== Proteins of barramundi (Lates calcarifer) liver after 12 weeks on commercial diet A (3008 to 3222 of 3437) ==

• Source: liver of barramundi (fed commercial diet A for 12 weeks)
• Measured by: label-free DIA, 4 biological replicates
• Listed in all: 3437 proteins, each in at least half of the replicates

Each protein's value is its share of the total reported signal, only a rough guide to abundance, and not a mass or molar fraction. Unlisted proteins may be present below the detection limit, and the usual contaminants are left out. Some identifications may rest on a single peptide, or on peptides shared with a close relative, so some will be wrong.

• si:ch211-114c17.1, Pre-mRNA-processing factor 39 (Si:ch211-114c17.1) [A0A4W6F2V8] [7.8 ppm]
• SNW1, SNW domain-containing protein 1 [A0A4W6D947] [7.8 ppm]
• prune2, Protein prune homolog 2 (BNIP2 motif-containing molecule at the C-terminal region 1) [A0A4W6C5M4] [7.8 ppm]
• ERGIC3, Endoplasmic reticulum-Golgi intermediate compartment protein [A0A4W6FH46] [7.8 ppm]
• TRIP12, E3 ubiquitin-protein ligase (EC 2.3.2.26) [A0A4W6EH09] [7.7 ppm]
• HSPA14, Heat shock protein 14 [A0A4W6ELR1] [7.7 ppm]
• commd5, COMM domain-containing protein 5 [A0A4W6FUB7] [7.7 ppm]
• INPP4A, Inositol polyphosphate-4-phosphatase type I A (EC 3.1.3.66) (Inositol polyphosphate 4-phosphatase type I) (Type I inositol 3,4-bisphosphate 4-phosphatase) [A0A4W6DIP8] [7.7 ppm]
• A0A4W6DCZ3, allantoinase (EC 3.5.2.5) [7.7 ppm]
• SCAP, SREBF chaperone [A0A4W6CC96] [7.7 ppm]
• SELENOF, Selenoprotein F [A0A4W6FH38] [7.6 ppm]
• STAM, Signal transducing adapter molecule 1 (Signal transducing adaptor molecule (SH3 domain and ITAM motif) 1) [A0A4W6EVQ5] [7.6 ppm]
• NAA10, N-terminal amino-acid N(alpha)-acetyltransferase NatA (EC 2.3.1.255) [A0A4W6ERD3] [7.6 ppm]
• PPME1, Protein phosphatase methylesterase 1 (PME-1) (EC 3.1.1.-) [A0A4W6FJC1] [7.6 ppm]
• LARP4B, La ribonucleoprotein 4B (La-related protein 4B isoform X1) [A0A4W6BSR4] [7.6 ppm]
• akap1b, A kinase (PRKA) anchor protein 1b [A0A4W6C1Z9] [7.6 ppm]
• EPN2, Epsin 2 (Epsin-2 isoform X3) [A0A4W6BQ79] [7.5 ppm]
• ATP8, ATP synthase complex subunit 8 [Q3IA72] [7.5 ppm]
• TBC1D15, TBC1 domain family member 15 (GTPase-activating protein RAB7) [A0A4W6C0W5] [7.5 ppm]
• GATAD2A, GATA zinc finger domain containing 2Ab [A0A4W6DC06] [7.5 ppm]
• PCDH1, Protocadherin 1b [A0A4W6EGF5] [7.5 ppm]
• PRPF6, Pre-mRNA-processing factor 6 (PRP6 homolog) (U5 snRNP-associated 102 kDa protein) [A0A4W6DV59] [7.5 ppm]
• RWDD1, RWD domain-containing protein 1 [A0A4W6EEL6] [7.4 ppm]
• A0A4W6CKU7, Selenoprotein J [7.4 ppm]
• si:ch73-234b20.5, Si:ch73-234b20.5 (Vesicle-associated membrane protein 8 isoform X1) (Vesicle-associated membrane protein 8 isoform X2) [A0A4W6CXE2] [7.4 ppm]
• EPX, Myeloid-specific peroxidase [A0A4W6C7H9] [7.4 ppm]
• pycard, Apoptosis-associated speck-like protein containing a CARD (PYD and CARD domain containing) [A0A4W6BZ98] [7.3 ppm]
• VPS16, Vacuolar protein sorting-associated protein 16 homolog [A0A4W6G197] [7.3 ppm]
• TBC1D23, TBC1 domain family member 23 [A0A4W6DXF7] [7.3 ppm]
• WDFY1, WD repeat and FYVE domain containing 1 [A0A4W6BWR9] [7.3 ppm]
• OSBPL9, Oxysterol-binding protein [A0A4W6G212] [7.3 ppm]
• TRAPPC4, Trafficking protein particle complex subunit [A0A4W6FY32] [7.3 ppm]
• A0A4W6EMA4, Ig-like domain-containing protein [7.3 ppm]
• A0A4W6CAB3, AP complex subunit sigma [7.3 ppm]
• mvb12bb, Multivesicular body subunit 12Bb [A0A4W6FMZ0] [7.3 ppm]
• RUFY1, RUN and FYVE domain containing 1 (RUN and FYVE domain-containing protein 1) [A0A4W6D240] [7.3 ppm]
• RAB20, Ras-related protein Rab-20 [A0A4W6BVR2] [7.2 ppm]
• LOC108893295, Lissencephaly-1 homolog [A0A4W6F706] [7.2 ppm]
• A0A4W6FB64, Cingulin b [7.2 ppm]
• igbp1, Immunoglobulin (CD79A) binding protein 1 [A0A4W6DAB6] [7.2 ppm]
• AQP11, Aquaporin [A0A4W6D7D2] [7.1 ppm]
• RAB3A, Ras-related protein Rab-3 [A0A4W6F7K0] [7.1 ppm]
• acsl3a, long-chain-fatty-acid--CoA ligase (EC 6.2.1.3) [A0A4W6BZI3] [7.1 ppm]
• TCF25, Transcription factor 25 (basic helix-loop-helix) [A0A4W6C0R1] [7 ppm]
• IFRD2, Interferon-related developmental regulator 2 [A0A4W6G7G9] [7 ppm]
• LOC108880560, G domain-containing protein [A0A4W6DX31] [7 ppm]
• NUMB, Protein numb homolog [A0A4W6D8Q7] [7 ppm]
• CCDC134, Coiled-coil domain containing 134 [A0A4W6DN86] [6.9 ppm]
• NADK2, NAD kinase 2, mitochondrial (EC 2.7.1.23) (NAD kinase domain-containing protein 1, mitochondrial) [A0A4W6DG43] [6.9 ppm]
• PDE12, 2',5'-phosphodiesterase 12 (Mitochondrial deadenylase) [A0A4W6BRD5] [6.9 ppm]
• A0A4W6D3E5, ArfGAP with FG repeats 2 [6.9 ppm]
• SLC9A7, Sodium/hydrogen exchanger [A0A4W6DW77] [6.9 ppm]
• dhrs13b.2, Dehydrogenase/reductase (SDR family) member 13b.2 [A0A4W6BIM8] [6.8 ppm]
• COPZ1, Coatomer subunit zeta [A0A4W6FLV8] [6.8 ppm]
• A0A4W6E4S5, Complement component 7b [6.8 ppm]
• ITM2B, Integral membrane protein 2 [A0A4W6DF05] [6.8 ppm]
• ABCB7, Iron-sulfur clusters transporter ABCB7, mitochondrial (ATP-binding cassette sub-family B member 7, mitochondrial) [A0A4W6E3W8] [6.8 ppm]
• MLST8, Target of rapamycin complex subunit lst8 (TORC subunit lst8) [A0A4W6G9V9] [6.8 ppm]
• TBL3, Transducin beta like 3 (Transducin beta-like protein 3) [A0A4W6DW57] [6.8 ppm]
• ARB2A, ARB2 cotranscriptional regulator A (Cotranscriptional regulator FAM172A homolog) [A0A4W6G7K8] [6.7 ppm]
• LOC108885900, Potassium/sodium hyperpolarization-activated cyclic nucleotide-gated channel 2 [A0A4W6FN39] [6.7 ppm]
• HACD3, Very-long-chain (3R)-3-hydroxyacyl-CoA dehydratase (EC 4.2.1.134) [A0A4W6DJA9] [6.6 ppm]
• NHLRC3, NHL repeat-containing protein 3 [A0A4W6FH89] [6.6 ppm]
• A0A4W6C0G4, Si:dkey-74k8.3 [6.6 ppm]
• SLC22A13, Solute carrier family 22 member 13b [A0A4W6D8S3] [6.6 ppm]
• MEMO1, Protein MEMO1 (Mediator of ErbB2-driven cell motility 1) [A0A4W6CJK0] [6.5 ppm]
• A0A4W6BXD5, BAAT/Acyl-CoA thioester hydrolase C-terminal domain-containing protein [6.5 ppm]
• ATXN2L, Ataxin 2 like [A0A4W6CY32] [6.5 ppm]
• ADPRS, ADP-ribosylhydrolase ARH3 [A0A4W6FAY6] [6.4 ppm]
• A0A4W6DHM3, PDZ domain-containing protein [6.4 ppm]
• AAMP, Angio-associated migratory cell protein [A0A4W6F3C7] [6.3 ppm]
• glmp, Glycosylated lysosomal membrane protein [A0A4W6DXW9] [6.3 ppm]
• SRD5A1, 3-oxo-5-alpha-steroid 4-dehydrogenase [A0A4W6FM88] [6.3 ppm]
• itgb2, Integrin beta [A0A4W6G419] [6.3 ppm]
• A0A4W6E3M6, Supervillin d [6.3 ppm]
• SF3A3, Splicing factor 3a, subunit 3 [A0A4W6BZ24] [6.3 ppm]
• VAMP8, Vesicle-associated membrane protein 8 [A0A4W6G9F1] [6.2 ppm]
• RHOG, Rho-related GTP-binding protein RhoG [A0A4W6DJY9] [6.2 ppm]
• NUP98, Nuclear pore complex protein Nup98-Nup96 [A0A4W6F9E1] [6.2 ppm]
• TIMM50, Mitochondrial import inner membrane translocase subunit TIM50 [A0A4W6FHA2] [6.2 ppm]
• A0A4W6CU85, Beta-galactosidase (EC 3.2.1.23) [6.1 ppm]
• EXOC8, Exocyst complex component 8 [A0A4W6ENQ7] [6.1 ppm]
• A0A4W6DLH3, Histone H2B [6.1 ppm]
• BCAR1, Breast cancer anti-estrogen resistance protein 1 (CRK-associated substrate) (p130cas) [A0A4W6FRG5] [6.1 ppm]
• DHRS7B, Dehydrogenase/reductase SDR family member 7B (Short-chain dehydrogenase/reductase family 32C member 1) [A0A4W6BKF4] [6.1 ppm]
• PTPRF, Receptor-type tyrosine-protein phosphatase F (EC 3.1.3.48) [A0A4W6EWQ9] [6.1 ppm]
• AKR1D1, Aldo-keto reductase family 1 member D1 [A0A4W6FL06] [6 ppm]
• CHCHD10, Coiled-coil-helix-coiled-coil-helix domain containing 10 (Coiled-coil-helix-coiled-coil-helix domain-containing protein 10, mitochondrial) [A0A4W6BXN1] [6 ppm]
• PMPCB, Mitochondrial-processing peptidase subunit beta (EC 3.4.24.64) (Beta-MPP) [A0A4W6E7Y4] [6 ppm]
• si:ch211-284e20.8, Fetuin-B [A0A4W6F7K9] [6 ppm]
• MON2, Protein MON2 homolog [A0A4W6CSC4] [6 ppm]
• OXR1, Oxidation resistance protein 1 [A0A4W6E4I7] [6 ppm]
• SUMF1, Formylglycine-generating enzyme (EC 1.8.3.7) (C-alpha-formylglycine-generating enzyme 1) (Sulfatase-modifying factor 1) [A0A4W6FF40] [5.9 ppm]
• A0A4W6BWH3, Laminin, alpha 4 [5.9 ppm]
• mffa, Mitochondrial fission factor [A0A4W6E5F9] [5.9 ppm]
• PGAM5, Serine/threonine-protein phosphatase PGAM5, mitochondrial [A0A4W6ESE0] [5.9 ppm]
• DHX29, ATP-dependent RNA helicase DHX29 (EC 3.6.4.13) (DEAH box protein 29) [A0A4W6C8K8] [5.9 ppm]
• GLG1, Golgi apparatus protein 1 [A0A4W6EE95] [5.8 ppm]
• PAWR, PRKC apoptosis WT1 regulator protein isoform X2 (PRKC, apoptosis, WT1, regulator) [A0A4W6BZG7] [5.8 ppm]
• EMC1, ER membrane protein complex subunit 1 [A0A4W6G5T8] [5.8 ppm]
• A0A4W6DQS2, C3/C5 convertase [5.8 ppm]
• A0A4W6FR84, D-glutamate cyclase [5.8 ppm]
• AFDN, Afadin (Afadin adherens junction formation factor) [A0A4W6EW43] [5.8 ppm]
• A0A4W6ERQ5, Ig-like domain-containing protein [5.8 ppm]
• MDA5, RNA helicase (EC 3.6.4.13) [A0A1D8MDC4] [5.8 ppm]
• VASP, Vasodilator stimulated phosphoprotein b [A0A4W6G1V4] [5.8 ppm]
• ACBD5, Acyl-CoA-binding domain-containing protein 5 [A0A4W6DXQ4] [5.7 ppm]
• ptgdsb.1, Prostaglandin D2 synthase b, tandem duplicate 2 [A0A4W6FPX7] [5.7 ppm]
• hnrnph1, Heterogeneous nuclear ribonucleoprotein H isoform X1 (Heterogeneous nuclear ribonucleoprotein H1) [A0A4W6D1V3] [5.7 ppm]
• A0A4W6EL26, Nuclear factor of kappa light polypeptide gene enhancer in B-cells 2 (p49/p100) [5.7 ppm]
• TMEM19, Transmembrane protein 19 [A0A4W6BZZ5] [5.7 ppm]
• POLR1C, DNA-directed RNA polymerases I and III subunit RPAC1 [A0A4W6BJD4] [5.6 ppm]
• A0A4W6BT56, Microtubule-associated protein [5.6 ppm]
• ATP6V1F, V-type proton ATPase subunit F [A0A4W6DGE8] [5.6 ppm]
• HTATSF1, 17S U2 SnRNP complex component HTATSF1 [A0A4W6F4T5] [5.6 ppm]
• DTYMK, Thymidylate kinase (EC 2.7.4.9) (dTMP kinase) [A0A4W6DDJ1] [5.6 ppm]
• STUB1, E3 ubiquitin-protein ligase CHIP (EC 2.3.2.27) (RING-type E3 ubiquitin transferase CHIP) [A0A4W6DES2] [5.6 ppm]
• A0A4W6ECY8, Ig-like domain-containing protein [5.6 ppm]
• A0A4W6D2Z2, FAM20 C-terminal domain-containing protein [5.6 ppm]
• HDHD2, Haloacid dehalogenase-like hydrolase domain-containing protein 2 [A0A4W6FVZ4] [5.6 ppm]
• POGLUT3, Protein O-glucosyltransferase 3 [A0A4W6ECN8] [5.6 ppm]
• STIM1, Stromal interaction molecule 1a [A0A4W6DU59] [5.5 ppm]
• MRPS2, Small ribosomal subunit protein uS2m (28S ribosomal protein S2, mitochondrial) [A0A4W6F191] [5.5 ppm]
• ARIH1, RBR-type E3 ubiquitin transferase (EC 2.3.2.31) [A0A4W6DJ07] [5.4 ppm]
• EPB41L3, Erythrocyte membrane protein band 4.1-like 3b [A0A4W6FP63] [5.4 ppm]
• A0A4W6BWT6, LEM domain-containing protein [5.4 ppm]
• NCBP1, Nuclear cap binding protein subunit 1 [A0A4W6CC70] [5.3 ppm]
• A0A4W6CHR7, Phosphatase and actin regulator 4 [5.3 ppm]
• A0A4W6F892, B30.2/SPRY domain-containing protein [5.3 ppm]
• HIKESHI, Protein Hikeshi [A0A4W6DFA1] [5.3 ppm]
• cfd, trypsin (EC 3.4.21.4) [A0A4W6C1F9] [5.3 ppm]
• GNL3, Guanine nucleotide-binding protein-like 3 [A0A4W6DK68] [5.2 ppm]
• KIF1B, plus-end-directed kinesin ATPase (EC 5.6.1.3) [A0A4W6C6R3] [5.2 ppm]
• A0A4W6CWF0, Protein transport protein sec16 [5.2 ppm]
• RELCH, LisH domain and HEAT repeat-containing protein KIAA1468 [A0A4W6FRS4] [5.2 ppm]
• MIB1, RING-type E3 ubiquitin transferase (EC 2.3.2.27) [A0A4W6BZ90] [5.2 ppm]
• TMED1, Transmembrane emp24 domain-containing protein 1a (Transmembrane p24 trafficking protein 1a) [A0A4W6FXL5] [5.1 ppm]
• EIF4G2, Eukaryotic translation initiation factor 4 gamma 2 [A0A4W6FYB7] [5.1 ppm]
• A0A4W6EFY9, Ribonuclease P/MRP 30 subunit [5.1 ppm]
• A0A4W6F3F8, Uncharacterized protein [5.1 ppm]
• TJP2, Tight junction protein 2a (zona occludens 2) [A0A4W6FJG3] [5.1 ppm]
• A0A4W6DWR7, Nuclear pore complex protein Nup153 (153 kDa nucleoporin) (Nucleoporin Nup153) [5.1 ppm]
• A0A4W6BNU8, Endoplasmic reticulum junction formation protein lunapark [5.1 ppm]
• STRIP1, Striatin interacting protein 1 [A0A4W6EHI6] [5.1 ppm]
• A0A4W6BTM3, Leucine rich repeat containing 40 [5.1 ppm]
• AUP1, Lipid droplet-regulating VLDL assembly factor AUP1 (Ancient ubiquitous protein 1) [A0A4W6FU19] [5 ppm]
• MRPS23, Mitochondrial ribosomal protein S23 [A0A4W6CLU4] [5 ppm]
• TM9SF4, Transmembrane 9 superfamily member [A0A4W6BQG1] [5 ppm]
• TMEM208, Transmembrane protein 208 [A0A4W6BRV0] [5 ppm]
• SYAP1, Synapse-associated protein 1 (BSD domain-containing signal transducer and Akt interactor protein) [A0A4W6G0C9] [5 ppm]
• SMURF2, E3 ubiquitin-protein ligase (EC 2.3.2.26) [A0A4W6BPQ6] [4.9 ppm]
• c1s.2, Complement C1s subcomponent [A0A4W6CU82] [4.9 ppm]
• RFTN2, Raftlin family member 2 [A0A4W6CYT9] [4.9 ppm]
• si:dkeyp-55f12.3, Uncharacterized protein si:dkeyp-55f12.3 [A0A4W6EEA7] [4.9 ppm]
• A0A4W6EH31, Apolipoprotein A-IV (Apolipoprotein A4) [4.9 ppm]
• PROZ, Protein Z, vitamin K-dependent plasma glycoprotein b [A0A4W6FTV9] [4.8 ppm]
• A0A4W6BSS4, Sad1 and UNC84 domain containing 1b [4.8 ppm]
• PIN4, Peptidyl-prolyl cis-trans isomerase (EC 5.2.1.8) [A0A4W6CTX6] [4.8 ppm]
• AQR, RNA helicase aquarius (EC 3.6.4.13) (Intron-binding protein of 160 kDa) [A0A4W6EGY1] [4.8 ppm]
• GFUS, GDP-L-fucose synthase (EC 1.1.1.271) (GDP-4-keto-6-deoxy-D-mannose-3,5-epimerase-4-reductase) [A0A4W6F9D0] [4.8 ppm]
• SIRT3, NAD-dependent protein deacetylase sirtuin-3, mitochondrial (Sirtuin 3) [A0A4W6CB57] [4.7 ppm]
• mroh1, Maestro heat-like repeat family member 1 (Maestro heat-like repeat-containing protein family member 1 isoform X1) [A0A4W6EET3] [4.7 ppm]
• PUM3, Pumilio homolog 3 [A0A4W6EAC6] [4.7 ppm]
• MAT2B, Methionine adenosyltransferase 2 subunit beta (Methionine adenosyltransferase II beta) [A0A4W6E5C5] [4.7 ppm]
• PRPF39, Pre-mRNA-processing factor 39 (PRP39 homolog) [A0A4W6DLB9] [4.7 ppm]
• METTL9, Methyltransferase 9, His-X-His N1-histidine [A0A4W6EVA9] [4.7 ppm]
• PPP1R21, Protein phosphatase 1 regulatory subunit 21 [A0A4W6F016] [4.7 ppm]
• A0A4W6FAX2, Leucine-rich repeats and calponin homology (CH) domain containing 3 [4.7 ppm]
• DIS3, Protein DIS3 homolog (Ribosomal RNA-processing protein 44) [A0A4W6DQ62] [4.6 ppm]
• HERC4, HECT and RLD domain containing E3 ubiquitin protein ligase 4 [A0A4W6FC77] [4.6 ppm]
• LUC7L, LUC7-like (S. cerevisiae) (RNA-binding protein Luc7-like 1 isoform X1) [A0A4W6D8W0] [4.6 ppm]
• ERGIC2, Endoplasmic reticulum-Golgi intermediate compartment protein [A0A4W6E3P1] [4.6 ppm]
• LOC108884499, Polypyrimidine tract binding protein 2b (Polypyrimidine tract-binding protein 2 isoform X1) [A0A4W6E9E2] [4.6 ppm]
• A0A4W6BVJ6, Macro domain-containing protein [4.5 ppm]
• tpk1, Thiamine pyrophosphokinase (EC 2.7.6.2) [A0A4W6FRF2] [4.5 ppm]
• GDI1, Rab GDP dissociation inhibitor [A0A4W6DD78] [4.5 ppm]
• BYSL, Bystin [A0A4W6ENP0] [4.5 ppm]
• HIP1R, Huntingtin-interacting protein 1-related protein [A0A4W6GBP0] [4.5 ppm]
• IBA57, Iron-sulfur cluster assembly factor homolog [A0A4W6CC79] [4.5 ppm]
• ppdpfb, Pancreatic progenitor Cell differentiation and proliferation factor B [A0A4W6G2H7] [4.4 ppm]
• DCP1A, 5'-(N(7)-methylguanosine 5'-triphospho)-[mRNA] hydrolase (EC 3.6.1.62) [A0A4W6BWQ0] [4.4 ppm]
• sult2st3, Sulfotransferase (EC 2.8.2.-) [A0A4W6EAV6] [4.4 ppm]
• IMPDH, Inosine-5'-monophosphate dehydrogenase (IMP dehydrogenase) (IMPD) (IMPDH) (EC 1.1.1.205) [A0A4W6G7X5] [4.4 ppm]
• ADCY6, Adenylate cyclase type 6 (EC 4.6.1.1) [A0A4W6EQX1] [4.4 ppm]
• A0A4W6DNM4, Histone deacetylase 1 (HD1) (EC 3.5.1.98) [4.4 ppm]
• C2CD2, C2 calcium dependent domain containing 2 (C2 domain-containing protein 2) [A0A4W6E9E8] [4.4 ppm]
• CD2AP, Osteoclast-stimulating factor 1 [A0A4W6DPB3] [4.4 ppm]
• LOC108874240, High mobility group protein B2 (High mobility group protein 2) [A0A4W6C395] [4.3 ppm]
• A0A4W6BI49, Ig-like domain-containing protein [4.3 ppm]
• PPP3R1, Calcineurin subunit B type 1 (Protein phosphatase 3, regulatory subunit B, alpha a) [A0A4W6DVQ7] [4.3 ppm]
• LOC108884027, Coiled-coil-helix-coiled-coil-helix domain containing 6b [A0A4W6BXF7] [4.3 ppm]
• fadd, Fas (tnfrsf6)-associated via death domain (Protein FADD) [A0A4W6D1J1] [4.3 ppm]
• DAPL1, Death associated protein 1b [A0A4W6FQT2] [4.3 ppm]
• LANCL2, LanC-like protein 2 (Testis-specific adriamycin sensitivity protein) [A0A4W6EHK5] [4.2 ppm]
• CAV2, Caveolin [A0A4W6BZU5] [4.2 ppm]
• MAP1S, Microtubule-associated protein 1Sa [A0A4W6FVU2] [4.2 ppm]
• TMF1, TATA element modulatory factor 1 [A0A4W6FBK4] [4.2 ppm]
• CRELD2, Cysteine-rich with EGF-like domains 2 [A0A4W6FIH0] [4.1 ppm]
• EPS8L2, Epidermal growth factor receptor kinase substrate 8-like protein 2 (Epidermal growth factor receptor pathway substrate 8-related protein 2) [A0A4W6DXX8] [4.1 ppm]
• DGAT1, O-acyltransferase [A0A4W6CMS6] [4.1 ppm]
• PCYOX1, Prenylcysteine oxidase 1 (EC 1.8.3.5) [A0A4W6C120] [4.1 ppm]
• UBE3A, Ubiquitin-protein ligase E3A (EC 2.3.2.26) [A0A4W6CZH3] [4.1 ppm]
• AFG3L2, AFG3-like AAA ATPase 2 (AFG3-like protein 2 isoform X1) [A0A4W6CFG5] [4 ppm]
• plcg2, 1-phosphatidylinositol 4,5-bisphosphate phosphodiesterase gamma (EC 3.1.4.11) [A0A4W6EXU7] [4 ppm]
• A0A4W6EQ49, Uncharacterized protein [4 ppm]
• SMAD3, Mothers against decapentaplegic homolog (MAD homolog) (Mothers against DPP homolog) (SMAD family member) [A0A4W6BMA1] [4 ppm]
• A0A4W6FS70, NACHT LRR and PYD domain-containing protein [3.9 ppm]
• DHX38, Pre-mRNA-splicing factor ATP-dependent RNA helicase PRP16 (EC 3.6.4.13) (ATP-dependent RNA helicase DHX38) (DEAH box protein 38) [A0A4W6G2A2] [3.9 ppm]
• NEK7, NEK6-subfamily protein kinase (EC 2.7.11.34) [A0A4W6CNM9] [3.9 ppm]
• MRPL44, Large ribosomal subunit protein mL44 (39S ribosomal protein L44, mitochondrial) [A0A4W6E6L6] [3.9 ppm]
• NCKAP1, Nck-associated protein 1 [A0A4W6BTI5] [3.9 ppm]
• SLC35F6, Solute carrier family 35 member F6 [A0A4W6ES28] [3.9 ppm]
• MTX2, Metaxin-2 (Mitochondrial outer membrane import complex protein 2) [A0A4W6BNP2] [3.9 ppm]
• A0A4W6FKD2, UTP3 small subunit processome component [3.9 ppm]
• DDX27, RNA helicase (EC 3.6.4.13) [A0A4W6FI24] [3.8 ppm]